SPRY domain containing 3 (Spryd3), Rattus norvegicus

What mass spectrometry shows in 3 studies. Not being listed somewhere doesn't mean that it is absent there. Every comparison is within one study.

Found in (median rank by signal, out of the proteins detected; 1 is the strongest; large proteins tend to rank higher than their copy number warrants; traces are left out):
NR8383 cells  no. 4000 of 6000 (1 study)
cultured neuronal cells  no. 4100 of 6300 (1 study)
bone marrow mesenchymal stromal cells  no. 5000 of 7300 (1 study)